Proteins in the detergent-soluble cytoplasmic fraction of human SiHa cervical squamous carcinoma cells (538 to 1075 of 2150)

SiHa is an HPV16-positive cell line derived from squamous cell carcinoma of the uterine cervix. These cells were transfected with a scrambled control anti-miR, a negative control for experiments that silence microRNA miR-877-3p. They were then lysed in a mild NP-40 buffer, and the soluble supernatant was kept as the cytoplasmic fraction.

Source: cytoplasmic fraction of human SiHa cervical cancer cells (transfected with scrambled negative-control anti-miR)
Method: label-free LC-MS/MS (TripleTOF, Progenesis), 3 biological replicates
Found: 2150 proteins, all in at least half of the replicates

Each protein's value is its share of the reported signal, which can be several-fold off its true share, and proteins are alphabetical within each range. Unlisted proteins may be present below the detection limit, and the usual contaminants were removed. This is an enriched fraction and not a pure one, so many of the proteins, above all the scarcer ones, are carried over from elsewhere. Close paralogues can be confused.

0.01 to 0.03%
ABCE1 [P61221]; ABHD12 [Q8N2K0]; ABHD14B [Q96IU4]; ACAD9 [Q9H845]; ACAT2 [Q9BWD1]; ACIN1 [Q9UKV3]; ACO1 [P21399]; ACSL5 [Q9ULC5]; ACSS2 [Q9NR19]; ACTL6A [O96019]; ACTR1A/ACTR1B [P61163]; ACTR2 [P61160]; ADH5 [P11766]; ADK [P55263]; ADSL [P30566]; ADSS2/STX17 [P30520]; AHCYL1 [O43865]; AHNAK [Q09666].
AHSA1 [O95433]; AIMP2 [Q13155]; AK1 [P00568]; AK2 [P54819]; AKR1A1 [P14550]; ALDH18A1 [P54886]; ANP32A [P39687]; ANP32B [Q92688]; ANP32E [Q9BTT0]; ANXA8L1/ANXA8 [Q5VT79]; AP1B1 [Q10567]; AP2M1 [Q96CW1]; AP3D1 [O14617]; APMAP [Q9HDC9]; ARF4 [P18085]; ARFGAP2 [Q8N6H7]; ARHGAP1/TTI1 [Q07960]; ARL6IP5 [O75915].
ARPC4 [P59998]; ATP11B [Q9Y2G3]; ATP1B1 [P05026]; ATP1B3 [P54709]; ATP2A2 [P16615]; ATP2B4 [P23634]; ATP5F1C [P36542]; ATP5PO [P48047]; ATXN10/TRABD2B [Q9UBB4]; ATXN2L [Q8WWM7]; BCAM [P50895]; BUB3 [O43684]; BZW1/PLG/LPA [Q7L1Q6]; C3 [P01024]; CACYBP [Q9HB71]; CAPNS1 [P04632]; CAPRIN1 [Q14444]; CAPZA2 [P47755].
CARHSP1 [Q9Y2V2]; CAV1 [Q03135]; CBL/CBLB [P22681]; CBX3 [Q13185]; CBX5 [P45973]; CCDC141 [Q6ZP82]; CD44 [P16070]; CDA [P32320]; CDC37 [Q16543]; CDC42 [P60953]; CIAPIN1 [Q6FI81]; CKB [P12277]; CLCC1 [Q96S66]; CLIC4 [Q9Y696]; CLIP1 [P30622]; CMPK1 [P30085]; CNBP [P62633]; CNN2 [Q99439].
CNOT10 [Q9H9A5]; CNP [P09543]; COPE/ZNF770 [O14579]; COPG1 [Q9Y678]; COPS6 [Q7L5N1]; CORO1B [Q9BR76]; CORO1C [Q9ULV4]; CRIP2 [P52943]; CSDE1 [O75534]; CSNK2A1/CSNK2A3 [P68400]; CSNK2A2 [P19784]; CSNK2B [P67870]; CSRP1 [P21291]; CSTF1 [Q05048]; CTSA [P10619]; CYB5R3 [P00387]; CYC1 [P08574]; DBNL [Q9UJU6].
DCPS [Q96C86]; DCTN2 [Q13561]; DDRGK1 [Q96HY6]; DDX21 [Q9NR30]; DDX6 [P26196]; DIAPH1/DDX59/CDK5RAP3/… [O60610]; DLAT [P10515]; DNAH10 [Q8IVF4]; DNAJA1/CPSF3 [P31689]; DNAJA2 [O60884]; DNAJB11/UBAC2 [Q9UBS4]; DNAJC7 [Q99615]; DNM1L [O00429]; DNM2 [P50570]; DPP3 [Q9NY33]; DPPA4 [Q7L190]; DST [Q03001]; DUT [P33316].
DYNC1H1 [Q14204]; DYNC1I2 [Q13409]; DYNC1LI2 [O43237]; EFTUD2 [Q15029]; EIF1AY/EIF1AX [O14602]; EIF2A [Q9BY44]; EIF2AK2 [P19525]; EIF3A [Q14152]; EIF3B [P55884]; EIF3CL/EIF3C [B5ME19]; EIF3E [P60228]; EIF3F [O00303]; EIF3I [Q13347]; EIF3J [O75822]; EIF3L [Q9Y262]; EIF4A2 [Q14240]; EIF4E [P06730]; EIF4G2 [P78344].
ELOB [Q15370]; EPS8L2 [Q9H6S3]; ERO1A [Q96HE7]; ERP44 [Q9BS26]; ESD [P10768]; ESYT2 [A0FGR8]; FAM98B [Q52LJ0]; FBL/FBLL1 [P22087]; FEN1 [P39748]; FERMT2 [Q96AC1]; FKBP3 [Q00688]; FKBP9 [O95302]; FLII [Q13045]; FUBP3 [Q96I24]; FXR1/FXR2/FMR1 [P51114]; GALE [Q14376]; GAPDHS [O14556]; GATD3 [P0DPI2].
GET3 [O43681]; GFM1 [Q96RP9]; GLRX3 [O76003]; GNAI2/GNAI3/GNAI1 [P04899]; GNAS [P63092]; GNB1 [P62873]; GNB2 [P62879]; GOLGB1 [Q14789]; GOT1 [P17174]; GPD2 [P43304]; GRWD1 [Q9BQ67]; GSR [P00390]; GSS [P48637]; GSTK1 [Q9Y2Q3]; H2BC12L/H2BC12/H2BC5/… [P57053]; H3-7 [Q5TEC6]; HADH/MRTFB [Q16836]; HAT1 [O14929].
HLA-C [P10321]; HMGB2 [P26583]; HMGCS1 [Q01581]; HNRNPA0/DHX57 [Q13151]; HNRNPAB [Q99729]; HNRNPH2 [P55795]; HNRNPH3 [P31942]; HNRNPL [P14866]; HSDL2 [Q6YN16]; IARS1 [P41252]; IGBP1 [P78318]; ILF2 [Q12905]; ILF3 [Q12906]; IMMT [Q16891]; IMPDH2 [P12268]; IPO4 [Q8TEX9]; IPO9 [Q96P70]; IQGAP3 [Q86VI3].
ITGAV [P06756]; IWS1 [Q96ST2]; JPT1 [Q9UK76]; KDM5B [Q9UGL1]; KDSR [Q06136]; KIF3B [O15066]; KIF5B [P33176]; KPNA2 [P52292]; KPNA6 [O60684]; KTN1/KIF1B [Q86UP2]; KYNU [Q16719]; LAMP2 [P13473]; LARP1 [Q6PKG0]; LARS1 [Q9P2J5]; LEO1 [Q8WVC0]; LIG1 [P18858]; LMAN1 [P49257]; LMAN2 [Q12907].
LMNA [P02545]; LMNB1 [P20700]; LRRC41 [Q15345]; LRRC47 [Q8N1G4]; LRRC59 [Q96AG4]; LRRC8A [Q8IWT6]; MAP1S [Q66K74]; MAP2K1 [Q02750]; MAPK1 [P28482]; MARCKS [P29966]; MARS1 [P56192]; MCCC1 [Q96RQ3]; MCCC2 [Q9HCC0]; MDN1 [Q9NU22]; ME1 [P48163]; MGST1 [P10620]; MND1 [Q9BWT6]; MOGS [Q13724].
MT-CO2 [P00403]; MTA2/MTA3 [O94776]; MTCH2 [Q9Y6C9]; MTMR12 [Q9C0I1]; MVP [Q14764]; MX2 [P20592]; MYO5C [Q9NQX4]; NANS [Q9NR45]; NAP1L1 [P55209]; NAP1L4 [Q99733]; NAPRT [Q6XQN6]; NASP [P49321]; NAXE [Q8NCW5]; NDRG1 [Q92597]; NEK9 [Q8TD19]; NELFA [Q9H3P2]; NIT2 [Q9NQR4]; NNT [Q13423].
NPC2 [P61916]; NPLOC4 [Q8TAT6]; NR1H3 [E9PLL4]; NRAS/HRAS/KRAS [P01111]; NSFL1C [Q9UNZ2]; NSUN4 [Q96CB9]; NT5DC1 [Q5TFE4]; NUB1 [Q9Y5A7]; NUCB2 [P80303]; NUDT5 [Q9UKK9]; NUP93 [Q8N1F7]; OSBPL2 [Q9H1P3]; P3H1 [Q32P28]; PABPN1 [Q86U42]; PACS1 [Q6VY07]; PACSIN2 [Q9UNF0]; PAFAH1B2 [P68402]; PAIP1 [Q9H074].
PAWR [Q96IZ0]; PCK2 [Q16822]; PCMT1 [P22061]; PCYT1A [P49585]; PDHB [P11177]; PDLIM1 [O00151]; PDLIM5 [Q96HC4]; PDXK [O00764]; PEPD [P12955]; PEX19 [P40855]; PGBD5 [Q8N414]; PGRMC1 [O00264]; PITPNB [P48739]; PLOD2 [O00469]; PML [P29590]; PMPCA [Q10713]; PMPCB [O75439]; PNN [Q9H307].
POFUT1 [Q9H488]; POLD2 [P49005]; POLR2B [P30876]; PON2 [Q15165]; PPIF [P30405]; PPP1R3D [O95685]; PRCP [P42785]; PREP [P48147]; PRPF19 [Q9UMS4]; PRPF6 [O94906]; PRPS1/PRPS1L1 [P60891]; PSAT1 [Q9Y617]; PSMB2 [P49721]; PSMB4 [P28070]; PSMB6 [P28072]; PSMC5 [P62195]; PSMD12 [O00232]; PSMD13 [Q9UNM6].
PSMD4 [P55036]; PSMD6 [Q15008]; PSME3 [P61289]; PSPC1 [Q8WXF1]; PSPH [P78330]; PTMA [P06454]; PTPA [Q15257]; PTPN1 [P18031]; PTPRF [P10586]; PUF60 [Q9UHX1]; PYCR3 [Q53H96]; PYGB [P11216]; PYGL [P06737]; QARS1 [P47897]; RAB10 [P61026]; RAB11B/RAB11A [Q15907]; RAB2A/RAB2B [P61019]; RAB32 [Q13637].
RAB6A [P20340]; RAD21 [O60216]; RAD23B [P54727]; RALY [Q9UKM9]; RANGAP1 [P46060]; RBBP4 [Q09028]; RBBP7 [Q16576]; RBM17 [Q96I25]; RCC2 [Q9P258]; RCN1 [Q15293]; RCN2 [Q14257]; RFC3 [P40938]; RNF20 [Q5VTR2]; RPA1/TYK2 [P27694]; RPL15 [P61313]; RPL19 [P84098]; RPL21 [P46778]; RPL22 [P35268].
RPL23A [P62750]; RPL32 [P62910]; RPL35 [P42766]; RPRD1B [Q9NQG5]; RPS15A [P62244]; RPS23 [P62266]; RPS24 [P62847]; RPS25 [P62851]; RPS26/RPS26P11 [P62854]; RPS6KA1 [Q15418]; RPS7 [P62081]; RRBP1/FCHO2 [Q9P2E9]; RRM1 [P23921]; RTN3/RTN1 [O95197]; S100A11 [P31949]; SAE1 [Q9UBE0]; SARNP [P82979]; SARS1 [P49591].
SART3 [Q15020]; SBDS [Q9Y3A5]; SCARB2 [Q14108]; SCCPDH [Q8NBX0]; SCP2 [P22307]; SCRN1 [Q12765]; SDHB [P21912]; SEC23A [Q15436]; SEC24C [P53992]; SEC31A [O94979]; SF1 [Q15637]; SF3A1 [Q15459]; SF3B1 [O75533]; SH3BGRL3 [Q9H299]; SH3GLB1 [Q9Y371]; SHMT1 [P34896]; SHMT2 [P34897]; SKIC8 [Q9GZS3].
SLC16A3/AREL1 [O15427]; SLC25A24 [Q6NUK1]; SLC25A5 [P05141]; SMC3/MRPL12 [Q9UQE7]; SNRNP70/SNRNP35 [P08621]; SNRPA1 [P09661]; SNRPB/SNRPN [P14678]; SNRPD1 [P62314]; SNRPD3 [P62318]; SNX1 [Q13596]; SNX2 [O60749]; SNX5 [Q9Y5X3]; SNX9 [Q9Y5X1]; SOD2 [P04179]; SORD [Q00796]; SPTB [P11277]; SRM [P19623]; SRP14 [P37108].
SRP68 [Q9UHB9]; SRP72 [O76094]; SRRT [Q9BXP5]; SRSF10 [O75494]; SRSF3 [P84103]; SRSF6 [Q13247]; SSBP1 [Q04837]; SSR1 [P43307]; SSR4 [P51571]; STAU1 [O95793]; STMN1 [P16949]; STOM [P27105]; STRAP [Q9Y3F4]; SUMO3/SUMO2/SUMO4 [P55854]; SUN2 [Q9UH99]; SUPT6H [Q7KZ85]; SWAP70 [Q9UH65]; SYNE2 [Q8WXH0].
TAX1BP3 [O14907]; TBC1D13 [Q9NVG8]; TBC1D15 [Q8TC07]; TBCB [Q99426]; TBL1X/TBL1XR1/TBL1Y [O60907]; TIMM50 [Q3ZCQ8]; TLR5 [O60602]; TMED10/DSP [P49755]; TMED2 [Q15363]; TMED7 [Q9Y3B3]; TMF1 [P82094]; TMOD3 [Q9NYL9]; TNPO3 [Q9Y5L0]; TOMM40 [O96008]; TOP1 [P11387]; TPM2 [Q5TCU3]; TPM3 [Q5HYB6]; TPM4 [P67936].
TRIP13 [Q15645]; TRIP6 [Q15654]; TSC22D4 [Q9Y3Q8]; TTLL12 [Q14166]; TWF1 [Q12792]; TXNDC17 [Q9BRA2]; TYMP [P19971]; U2AF1 [Q01081]; UAP1/UAP1L1 [Q16222]; UBA6 [A0AVT1]; UBE2L3 [P68036]; UBE2M [P61081]; UBE2N [P61088]; UBE2V1 [Q13404]; UBR4/SLFN5 [Q5T4S7]; UCK2 [Q9BZX2]; UGP2 [Q16851]; UPF1 [Q92900].
UQCRFS1 [P47985]; USO1 [O60763]; USP10 [Q14694]; USP7 [Q93009]; VAPA [Q9P0L0]; VAPB [O95292]; VARS1 [P26640]; VASP [P50552]; VAT1 [Q99536]; VAV2 [P52735]; VDAC2 [P45880]; XAB2 [Q9HCS7]; XPNPEP3 [Q9NQH7]; XPO5 [Q9HAV4]; XRN2 [Q9H0D6]; YARS1 [P54577].

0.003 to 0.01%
ACOT9 [Q9Y305]; ACSL4 [O60488]; AGPS [O00116]; AKT1 [P31749]; APEH [P13798]; ARPC3 [O15145]; ARPC5 [O15511]; ATP6V1A [P38606]; ATP6V1B2 [P21281]; BAG2 [O95816]; BAG6 [P46379]; CCAR1 [Q8IX12]; CD109 [Q6YHK3]; CDK11B/CDK11A [P21127]; CENPF/UBASH3A [P49454]; CHMP4B [Q9H444]; CHORDC1 [Q9UHD1]; CKM/WDFY3 [P06732]; CRK [P46108]; DECR1 [Q16698]; DHX15 [O43143]; DNM1 [Q05193]; EIF3G [O75821]; EIF4B [P23588]; ENO2 [P09104]; ENO3 [P13929]; ERLIN1 [O75477]; EXOC3 [O60645]; FAM3C [Q92520].
FDPS [P14324]; GATAD2B [Q8WXI9]; GLOD4 [Q9HC38]; GPS1 [Q13098]; GSDMD [P57764]; GTF2F2 [P13984]; HEBP1 [Q9NRV9]; HEXA [P06865]; HNRNPDL [O14979]; HPRT1 [P00492]; HSPBP1 [Q9NZL4]; IDH3B [O43837]; IFT25 [Q9Y547]; ITPA [Q9BY32]; ITSN1 [Q15811]; MAPDA [Q6DHV7]; MAT2B [Q9NZL9]; ME2 [P23368]; MLEC [Q14165]; MOB1B/MOB1A [Q7L9L4]; MTHFSD [Q2M296]; NEB [P20929]; PDE4DIP [Q5VU43]; PLOD1 [Q02809]; POFUT2 [Q9Y2G5]; POGLUT3 [Q7Z4H8]; POR [P16435]; PPA2 [Q9H2U2]; PPM1G [O15355].
PRPSAP2/PRPSAP1 [O60256]; PSMB7 [Q99436]; PSMB8 [P28062]; PSMD14 [O00487]; PSMD7 [P51665]; RAB21 [Q9UL25]; RAB5C/RAB5A [P51148]; RBM3 [P98179]; RBM8A [Q9Y5S9]; RECQL [P46063]; RPA2 [P15927]; RPL28 [P46779]; RPS21 [P63220]; SAR1A/SAR1B [Q9NR31]; SEC13 [P55735]; SHTN1 [A0MZ66]; SMC4 [Q9NTJ3]; SNRPB2 [P08579]; SNRPD2 [P62316]; SPART [Q8N0X7]; SRPRB [Q9Y5M8]; SUCLA2 [Q9P2R7]; SUCLG1 [P53597]; SUGT1 [Q9Y2Z0]; TERF2IP [Q9NYB0]; TMEM33 [P57088]; TNS3 [Q68CZ2]; TOMM34 [Q15785]; TPMT [P51580].
TRMT1 [Q9NXH9]; TXNL1 [O43396]; XPNPEP1 [Q9NQW7].